# ZEAMMB73_Zm00001d018810, Glycolate oxidase1 in Zea mays

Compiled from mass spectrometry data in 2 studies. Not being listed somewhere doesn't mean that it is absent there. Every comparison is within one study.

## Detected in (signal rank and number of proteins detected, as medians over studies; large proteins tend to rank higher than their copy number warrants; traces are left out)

  leaf: no. 120 of 1700 (1 study)

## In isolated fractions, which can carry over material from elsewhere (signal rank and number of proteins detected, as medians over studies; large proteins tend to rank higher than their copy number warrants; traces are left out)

  leaf, depleted of abundant proteins: no. 14 of 2100 (1 study)

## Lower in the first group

  drought (10 days) vs well-watered, in inbred B73 — RuBisCO-depleted leaf extracts of maize inbred B73 — 2.1-fold (n=3)